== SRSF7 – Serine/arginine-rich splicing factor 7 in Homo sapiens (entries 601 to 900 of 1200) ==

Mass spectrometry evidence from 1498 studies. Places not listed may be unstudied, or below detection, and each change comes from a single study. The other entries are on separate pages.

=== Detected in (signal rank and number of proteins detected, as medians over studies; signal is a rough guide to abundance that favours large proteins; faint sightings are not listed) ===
SiHa cells; no. 520 of 1400 (1 study)
HEK293T cells (Homo sapiens with Human immunodeficiency virus 2); no. 390 of 820 (1 study)
colon mucosa; no. 840 of 3700 (4 studies, 570 to 1300)
dermis; no. 690 of 2500 (2 studies, 600 to 780)
GSC456 glioblastoma stem cells; no. 1200 of 7000 (1 study)
anterior lens capsule; no. 1000 of 5500 (1 study)
Ewing sarcoma xenograft tumors (Homo sapiens with Mus musculus); no. 1000 of 5600 (1 study)
dermal microvascular endothelial cells; no. 1100 of 6700 (2 studies, 210 to 2100)
cardiac fibroblasts; no. 790 of 3200 (2 studies, 690 to 890)
C-33 A cells; no. 520 of 1400 (1 study)
brain; no. 960 of 4700 (5 studies, 710 to 1200)
iPSC-derived macrophages; no. 940 of 4500 (4 studies, 560 to 1300)
chorionic villi; no. 480 of 1100 (2 studies, 450 to 500)
myoblasts (Homo sapiens with Zika virus); no. 810 of 3300 (1 study)
OMM2.5 cells; no. 820 of 3400 (1 study)
placenta barrier model; no. 1200 of 7000 (1 study)
ARPE-19 cells; no. 1200 of 6600 (2 studies, 550 to 1800)
low-grade serous ovarian cancer cells; no. 830 of 3400 (1 study)
gingival fibroblasts (Homo sapiens with Human alphaherpesvirus 1); no. 1000 of 5200 (1 study)
synovial fibroblasts; no. 920 of 4100 (2 studies, 310 to 1500)
RD cells (Homo sapiens with Enterovirus A71); no. 750 of 2600 (1 study)
air-liquid interface bronchial epithelial cultures (Homo sapiens with Rhinovirus C); no. 640 of 1900 (1 study)
RC-K8 cells; no. 1300 of 7800 (1 study)
macrophages; no. 890 of 3600 (2 studies, 760 to 1000)
WM-266-4 cells; no. 740 of 2500 (1 study)
gastric tumor stroma; no. 590 of 1500 (1 study)
menstrual blood-derived mesenchymal stem cells; no. 540 of 1300 (1 study)
bronchial epithelial cells; no. 920 of 3700 (3 studies, 720 to 980)
myoblasts; no. 790 of 2700 (2 studies, 760 to 820)
placental villi (Homo sapiens with Zika virus); no. 870 of 3200 (1 study)
LNCaP-abl cells; no. 670 of 1900 (1 study)
NB1 cells; no. 1400 of 8300 (2 studies, 280 to 2500)
skin-derived mast cells; no. 990 of 4100 (1 study)
patient-derived tumoroids; no. 1300 of 6600 (1 study)
MNT-1 cells; no. 1200 of 5800 (2 studies, 360 to 2000)
SiHa cells (Homo sapiens with Human papillomavirus type 16); no. 970 of 3900 (1 study)
SNU-423 cells; no. 1300 of 6600 (1 study)
cytotrophoblast progenitor cells; no. 840 of 2900 (1 study)
exocrine pancreas parenchyma; no. 770 of 2500 (1 study)
iPS cells; no. 900 of 3400 (5 studies, 230 to 1100)
fibroblasts (Homo sapiens with Human betaherpesvirus 5); no. 1300 of 6900 (1 study)
breast; no. 750 of 2300 (6 studies, 570 to 1000)
HEK293T cells (Homo sapiens with Human immunodeficiency virus 1); no. 450 of 800 (1 study)
NCI-H292 cells; no. 720 of 2000 (1 study)
foreskin fibroblasts; no. 870 of 3000 (3 studies, 750 to 2000)
mature monocyte-derived dendritic cells (Homo sapiens with human herpesvirus 1); no. 980 of 3800 (1 study)
gingiva; no. 600 of 1400 (1 study)
organotypic epidermis; no. 1300 of 6700 (1 study)
liver; no. 1100 of 4700 (21 studies, middle half 930 to 1400)
fibroblasts; no. 1200 of 5700 (6 studies, 110 to 2400)
A549-hACE2 cells (Homo sapiens with Severe acute respiratory syndrome coronavirus 2); no. 1300 of 6700 (1 study)
MCF7-TR cells; no. 580 of 1300 (1 study)
neutrophils; no. 900 of 3100 (4 studies, 270 to 1500)
colorectal tumor; no. 1000 of 4000 (5 studies, 200 to 1100)
testicular peritubular cells; no. 830 of 2600 (2 studies, 800 to 860)
monocyte-derived dendritic cells; no. 760 of 2100 (1 study)
lung microvascular endothelial cells; no. 1100 of 4600 (1 study)
motor cortex; no. 920 of 3000 (1 study)
THP-1 cells (Homo sapiens with Mycobacterium marinum); no. 920 of 3100 (1 study)
pancreatic duct-like organoids; no. 1200 of 5200 (2 studies, 790 to 1600)
AC16 cells (Homo sapiens with Severe acute respiratory syndrome coronavirus 2); no. 1100 of 4400 (1 study)
osteoblasts; no. 1400 of 7100 (1 study)
valve interstitial cells; no. 1500 of 7600 (1 study)
bladder cancer cell lines; no. 1200 of 4900 (1 study)
UPMM3 cells; no. 960 of 3200 (1 study)
fibroblastic foci; no. 760 of 2000 (2 studies, 400 to 1100)
MKN cells; no. 800 of 2200 (1 study)
podocytes; no. 910 of 2900 (1 study)
A549-hACE2 cells; no. 1400 of 6700 (1 study)
bronchoalveolar lavage fluid; no. 970 of 3200 (2 studies, 720 to 1200)
nasal epithelium ALI culture (Homo sapiens with Severe acute respiratory syndrome coronavirus 2); no. 1100 of 4300 (1 study)
coronary artery smooth muscle cells; no. 1000 of 3600 (2 studies, 750 to 1300)
white matter; no. 1000 of 3600 (3 studies, 490 to 3700)
type 2 skeletal muscle fibers; no. 760 of 1900 (1 study)
meninges; no. 920 of 2800 (2 studies, 530 to 1300)
decidua; no. 760 of 1900 (1 study)
mammary gland; no. 540 of 950 (1 study)
subcutaneous adipose tissue; no. 1100 of 3900 (3 studies, 1000 to 1500)
distal colon; no. 700 of 1600 (1 study)
tumor; no. 1400 of 6200 (1 study)
CD8+ T cell clones; no. 950 of 2800 (1 study)
SW1710 cells; no. 890 of 2500 (1 study)
fibroblasts (Homo sapiens with human cytomegalovirus); no. 1400 of 6600 (1 study)
infrarenal aorta; no. 860 of 2300 (1 study)
stem cell-derived cardiomyocyte aggregates; no. 1100 of 4000 (1 study)
left ventricle myocardium; no. 960 of 2800 (1 study)
retina; no. 1200 of 4100 (2 studies, 1000 to 1300)
glomerulus; no. 780 of 1800 (4 studies, 660 to 860)
NUGC cells; no. 860 of 2200 (1 study)
hepatocytes; no. 1100 of 3500 (7 studies, 790 to 1300)
tubulointerstitium; no. 650 of 1300 (1 study)
nasal epithelium ALI culture; no. 1200 of 4300 (1 study)
mesenchymal stem cells; no. 1300 of 4800 (4 studies, 260 to 1900)
HCCLM3 cells; no. 1400 of 5800 (1 study)
heart; no. 980 of 2800 (5 studies, 370 to 1200)
proximal colon; no. 740 of 1600 (1 study)
dental pulp; no. 560 of 870 (1 study)
mature monocyte-derived dendritic cells; no. 1200 of 3800 (1 study)
NCM460 cells; no. 700 of 1300 (1 study)
ReN-derived astrocytes; no. 920 of 2300 (1 study)
ileum; no. 1100 of 3500 (1 study)
placenta; no. 770 of 1600 (3 studies, 400 to 990)
temporal cortex; no. 1300 of 4800 (2 studies, 1000 to 1600)
meibomian gland carcinoma cells; no. 1200 of 3800 (1 study)
amnion; no. 890 of 2100 (1 study)
gingival epithelial cells; no. 660 of 1100 (1 study)
trophectoderm stem cells; no. 1100 of 3000 (1 study)
QH cells; no. 1200 of 3500 (1 study)
WI-38 cells; no. 990 of 2500 (1 study)
iPSC-derived astrocytes (Homo sapiens with JC polyomavirus); no. 1700 of 7600 (1 study)
KMS-34 cells; no. 1300 of 4700 (1 study)
myocardium; no. 1100 of 2800 (1 study)
muscle-tendon tissue; no. 1100 of 3000 (1 study)
kidney tubular epithelial cells; no. 1900 of 9200 (1 study)
pancreatic tumor stroma; no. 870 of 1900 (1 study)
urinary bladder; no. 1100 of 3100 (2 studies, 1000 to 1200)
endothelial cells; no. 1000 of 2700 (2 studies, 240 to 1800)
outer annulus fibrosus; no. 780 of 1500 (1 study)
type 1 skeletal muscle fibers; no. 870 of 1900 (1 study)
HEK293A cells; no. 1300 of 4400 (1 study)
naive pluripotent stem cells; no. 1300 of 4300 (1 study)
HFE cells; no. 830 of 1700 (1 study)
HepaRG cells; no. 970 of 2200 (3 studies, 880 to 1200)
uterine fluid; no. 1000 of 2400 (1 study)
meningioma; no. 960 of 2100 (1 study)
craniopharyngioma; no. 1200 of 3600 (1 study)
HFFF2 cells (Homo sapiens with Human betaherpesvirus 5); no. 1700 of 6800 (1 study)
HFE145 cells; no. 1000 of 2400 (1 study)
endometrial stromal cells; no. 750 of 1300 (1 study)
CA1 region of hippocampus; no. 1500 of 5300 (1 study)
temporal lobe; no. 1300 of 3800 (1 study)
skeletal muscle; no. 1200 of 3000 (9 studies, middle half 1000 to 1500)
drain fluid; no. 820 of 1500 (1 study)
KM12L4a cells; no. 1600 of 5600 (1 study)
cervical squamous cell carcinoma cells; no. 1700 of 6300 (1 study)
terminal ileum; no. 840 of 1500 (1 study)
cerebral cortex; no. 1500 of 4600 (6 studies, 46 to 2300)
saliva; no. 750 of 1200 (1 study)
metastatic tumor; no. 1000 of 2100 (1 study)
pancreatic stellate cells; no. 1400 of 4200 (1 study)
myospheres; no. 1100 of 2500 (1 study)
substantia nigra; no. 1600 of 5000 (2 studies, 1400 to 1800)
glioblastoma tumor; no. 1200 of 3100 (1 study)
occipital cortex; no. 1400 of 3800 (1 study)
iPSC-derived retinal pigment epithelium; no. 2000 of 7600 (1 study)
iPSC-derived neuronal cells; no. 2000 of 7600 (1 study)
lymphoblastoid cells; no. 1400 of 3600 (2 studies, 990 to 1700)
olfactory bulb; no. 1300 of 3000 (2 studies, 890 to 1600)
GP2d cells; no. 1800 of 6200 (1 study)
NUGC-4 cells; no. 1100 of 2300 (1 study)
mammary epithelial and breast cancer cell lines; no. 1500 of 4300 (1 study)
KBM-7 cells; no. 2000 of 7500 (1 study)
pancreatic ductal adenocarcinoma cells; no. 880 of 1400 (1 study)
SCaBER cells; no. 1700 of 5400 (1 study)
kidney cortex; no. 1400 of 3600 (2 studies, 140 to 2700)
A549 cells (Homo sapiens with Simian adenovirus Y25 with Severe acute respiratory syndrome coronavirus 2); no. 1900 of 6400 (1 study)
pleura; no. 1800 of 5500 (1 study)
brainstem; no. 1500 of 4000 (1 study)
skeletal muscle myotubes; no. 1400 of 3600 (1 study)
liver microtissues; no. 870 of 1300 (1 study)
MKN45 cells; no. 1200 of 2400 (1 study)
parietal cortex; no. 1500 of 3700 (1 study)
MRC-5 cells (Homo sapiens with Simian adenovirus Y25 with Severe acute respiratory syndrome coronavirus 2); no. 1900 of 5900 (1 study)
UPMM2 cells; no. 1300 of 3000 (1 study)
interventricular septum; no. 1800 of 5400 (1 study)
Tig120 fibroblasts; no. 1400 of 3500 (1 study)
sonicate fluid; no. 1300 of 2700 (1 study)
3D bone model; no. 1400 of 3300 (1 study)
internal thoracic artery endothelial cells; no. 1400 of 3000 (1 study)
SEM cells; no. 2200 of 8100 (1 study)
prostate tumor xenograft; no. 960 of 1500 (1 study)
hTERT-BJ-5ta fibroblasts; no. 1200 of 2300 (1 study)
T2 cells; no. 1700 of 4700 (1 study)
right atrium; no. 1800 of 5200 (2 studies, 1600 to 2000)
heart left ventricle; no. 1900 of 5500 (3 studies, 830 to 2400)
brown adipocytes; no. 1400 of 3100 (1 study)
frontal cortex; no. 1600 of 3900 (4 studies, 840 to 2400)
NCI-H1568 cells; no. 2100 of 7200 (1 study)
visceral adipose tissue; no. 1100 of 2000 (2 studies, 860 to 1400)
prefrontal cortex; no. 2400 of 8500 (1 study)
mitral valve; no. 1400 of 3000 (1 study)
hepatic progenitor cells; no. 1500 of 3400 (1 study)
NALM-6 cells; no. 2300 of 8100 (1 study)
carotid atherosclerotic plaque; no. 1700 of 4400 (1 study)
sperm; no. 1800 of 4500 (4 studies, 1000 to 5400)
Patu-T cells; no. 1400 of 2800 (1 study)
kidney tubulointerstitium; no. 2200 of 6800 (1 study)
LX-2 cells; no. 2300 of 7300 (2 studies, 910 to 3700)
urothelial tumoroids; no. 1700 of 3800 (1 study)
left ventricle; no. 1900 of 5000 (5 studies, 1500 to 2300)
anus; no. 1400 of 2600 (1 study)
MRC-5 cells; no. 1900 of 4700 (2 studies)
HFFF2 cells; no. 2300 of 6700 (1 study)
bone marrow stromal stem cells; no. 1700 of 3700 (1 study)
testis; no. 1700 of 3900 (2 studies, 380 to 3100)
intestinal epithelial cell monolayers; no. 2100 of 5500 (1 study)
liver spheroids; no. 2100 of 5900 (1 study)
cancer cell lines; no. 2300 of 6900 (2 studies, 1100 to 3500)
1BR3-hTERT cells; no. 2400 of 7400 (1 study)
K029A cells; no. 2300 of 6600 (1 study)
ovarian clear cell carcinoma cells; no. 2200 of 6100 (1 study)
skeletal muscle fibers; no. 1300 of 2100 (4 studies, 1000 to 1500)
hippocampus; no. 1800 of 4200 (3 studies, 1100 to 1900)
differentiated neural progenitor cells; no. 2200 of 5900 (1 study)
pancreatic stroma; no. 1300 of 2000 (1 study)
cancer-associated fibroblasts; no. 2300 of 6700 (2 studies, 360 to 4300)
oral squamous cell carcinoma tissue; no. 1200 of 1700 (1 study)
HFFF-TERT fibroblasts (Homo sapiens with Human betaherpesvirus 5); no. 2400 of 7000 (2 studies)
renal proximal tubular epithelial cells; no. 2500 of 7500 (1 study)
fibroblasts (Homo sapiens with Murine respirovirus); no. 2500 of 7300 (1 study)
renal proximal tubular epithelial cells (Homo sapiens with BK polyomavirus); no. 2500 of 7500 (1 study)
adipocytes; no. 1800 of 3700 (2 studies, 1600 to 2000)
JJN-3 cells; no. 2700 of 8400 (1 study)
retinal pigment epithelium; no. 2500 of 7100 (1 study)
urothelial cells; no. 2600 of 7500 (1 study)
aortic valve; no. 1800 of 3800 (1 study)
HFFF-TERT fibroblasts (Homo sapiens with human cytomegalovirus); no. 2300 of 5800 (1 study)
NCI-H929 cells; no. 2800 of 8500 (1 study)
urothelial tumor cells; no. 1800 of 3700 (1 study)
colon submucosa/wall; no. 1700 of 3000 (1 study)
left atrium; no. 2200 of 5300 (1 study)
hepatocyte spheroids; no. 1700 of 3200 (3 studies, 1000 to 1800)
HLE-B3 cells; no. 2100 of 4600 (1 study)
urothelial cells (Homo sapiens with BK polyomavirus); no. 2700 of 7500 (1 study)
sputum; no. 1600 of 2600 (1 study)
SNU-C5 cells (Homo sapiens with Escherichia coli); no. 3000 of 9100 (1 study)
left atrial appendage; no. 1500 of 2200 (1 study)
HFFF-TERT fibroblasts (Homo sapiens with Vaccinia virus); no. 2700 of 6900 (2 studies)
premotor cortex; no. 2000 of 3700 (1 study)
luminal progenitor cells; no. 2500 of 5800 (1 study)
medulla oblongata; no. 1800 of 2900 (1 study)
SNU-C5 cells; no. 2900 of 8000 (1 study)
HFFF-TERT fibroblasts; no. 2700 of 6900 (2 studies)
tear fluid; no. 1700 of 2700 (2 studies, 1400 to 2100)
MCF7 and T47D cells; no. 3100 of 7400 (1 study)
2-cell embryo; no. 2800 of 6100 (1 study)
blood; no. 2100 of 3400 (1 study)
HaCaT cells (Homo sapiens with Human alphaherpesvirus 1); no. 2800 of 5800 (1 study)
TIG-3 cells; no. 3000 of 6700 (1 study)
THP-1 macrophages (Homo sapiens with Vaccinia virus); no. 3300 of 7200 (1 study)
hepatocyte-like cells; no. 2300 of 3300 (1 study)
occipital artery; no. 2600 of 4200 (1 study)
nasal mucosa; no. 2600 of 4000 (1 study)
MEL202 R625G-DEG cells; no. 3700 of 7900 (1 study)
blastocyst; no. 3200 of 5800 (1 study)
mesangial cells; no. 3500 of 6800 (1 study)
LM2 cells; no. 3600 of 7400 (1 study)
soleus muscle; no. 3100 of 4700 (2 studies, 2400 to 3700)
Flp-In T-REx 293 cells; no. 4500 of 8300 (1 study)
synovial membrane; no. 4200 of 7000 (1 study)

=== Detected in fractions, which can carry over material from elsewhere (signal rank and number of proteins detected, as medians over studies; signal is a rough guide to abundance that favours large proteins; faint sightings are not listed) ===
IMR-90 cells, insoluble fraction; no. 47 of 7300 (1 study)
naive pluripotent stem cells, chromatin; no. 49 of 5600 (1 study)
KBM-7 cells, chromatin; no. 40 of 3200 (1 study)
U2OS cells, nucleus; no. 35 of 2300 (2 studies, 28 to 42)
U2OS cells, chromatin; no. 44 of 3600 (2 studies, 43 to 45)
SU-DHL-5 cells, chromatin; no. 49 of 3400 (1 study)
MDA-MB-231 cells, nucleus; no. 58 of 4600 (1 study)
HEK293F cells, nucleus; no. 65 of 5100 (1 study)
A549 cells, nucleus; no. 41 of 1500 (1 study)
foreskin fibroblasts, nucleus; no. 72 of 4500 (1 study)
HAP1 cells, nucleus; no. 58 of 2400 (1 study)
HD-MB03 cells, nucleus; no. 57 of 2200 (1 study)
HEK293 cells, Sarkosyl-soluble fraction; no. 81 of 3300 (1 study)
REH cells, nucleus; no. 53 of 1400 (1 study)
engineered vascular tissue, ECM-enriched extract (guanidine); no. 150 of 7800 (1 study)
Jurkat cells, nucleus; no. 75 of 1900 (1 study)
IMR-90 cells, soluble fraction; no. 160 of 7100 (1 study)
NALM-6 cells, SMA-resistant membranes; no. 50 of 580 (1 study)
U2OS cells, SDS-insoluble fraction; no. 66 of 1000 (1 study)
HL-60 cells, SMA-resistant membranes; no. 83 of 1400 (1 study)
kidney organoids, extracellular matrix; no. 140 of 3500 (1 study)
kidney tubulointerstitium, extracellular matrix-enriched fraction; no. 100 of 1500 (1 study)
HEK293T cells, SDS-insoluble fraction; no. 44 of 280 (1 study)
BEAS-2B cells, nucleus; no. 160 of 3600 (1 study)
MCF-12F cells, mitochondria; no. 120 of 2100 (1 study)
BLaER1 cells, chromatin; no. 210 of 4800 (1 study)
HEK293 cells, chromatin; no. 210 of 4500 (1 study)
HEK293 cells, nucleus; no. 120 of 1200 (1 study)
SH-SY5Y cells, extracellular neuromelanin-like granules; no. 140 of 1900 (1 study)
activated naive B cells, organelles; no. 75 of 470 (1 study)
U2OS cells, microtubule-enriched residue; no. 190 of 2800 (1 study)
MDA-MB-231 cells, mitochondria; no. 170 of 2100 (1 study)
HEK293 cells, extracellular vesicles; no. 100 of 770 (1 study)
HEK293 cells, nucleoplasm; no. 230 of 3700 (2 studies, 60 to 390)
virions (Zaire ebolavirus with Homo sapiens); no. 220 of 3300 (1 study)
NGP cells, plasma membrane; no. 290 of 5500 (1 study)
rhabdomyosarcoma cells, membranes; no. 270 of 4500 (1 study)
kidney organoids, cellular fraction; no. 260 of 4100 (1 study)
glomerulus, extracellular matrix-enriched fraction; no. 130 of 1100 (1 study)
KG-1a cells, SMA-resistant membranes; no. 220 of 2700 (1 study)
T47D cells, mitochondria; no. 210 of 2100 (1 study)
16HBE14o- cells, microvesicles; no. 290 of 3800 (1 study)
fetal cortex cerebroids, cellular CHAPS-soluble fraction; no. 260 of 2700 (1 study)
HEK293 cells, exported nanoparticle-condensate complexes; no. 260 of 2500 (1 study)
retina, extracellular vesicles; no. 190 of 1300 (1 study)
A3.01 cells, extracellular vesicles; no. 140 of 770 (1 study)
breast cancer cell lines, culture medium; no. 200 of 1500 (1 study)
HCT116 cells, nucleus; no. 310 of 3500 (3 studies, 99 to 490)
HL-60 cells, nucleus; no. 210 of 1600 (2 studies, 120 to 300)
SiHa cells, cytoplasm; no. 250 of 2200 (1 study)